## Aldehyde dehydrogenase (LPU83_4042), Rhizobium favelukesii

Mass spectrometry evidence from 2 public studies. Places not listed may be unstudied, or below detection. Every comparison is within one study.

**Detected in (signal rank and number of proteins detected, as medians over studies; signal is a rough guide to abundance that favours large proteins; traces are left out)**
- cultured cells [#530 of 3300 (1 study)]

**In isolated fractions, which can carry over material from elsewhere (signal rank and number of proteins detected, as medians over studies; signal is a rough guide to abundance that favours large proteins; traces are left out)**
- cultured cells, membranes [#460 of 2800 (1 study)]
- cultured cells, cytosol [#410 of 1800 (1 study)]